# Danio rerio LOC563561 – Myc box-dependent-interacting protein 1-like isoform X4 [A0A8M3AVS4]

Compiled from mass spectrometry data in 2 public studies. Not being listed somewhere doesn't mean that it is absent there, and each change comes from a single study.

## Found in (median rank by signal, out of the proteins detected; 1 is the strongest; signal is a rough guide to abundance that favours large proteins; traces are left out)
• tectum and habenula  rank 270 of 720 (1 study)
• telencephalon  rank 300 of 700 (1 study)
• medulla oblongata  rank 280 of 580 (1 study)
• embryo  rank 1600 of 7700 (1 study)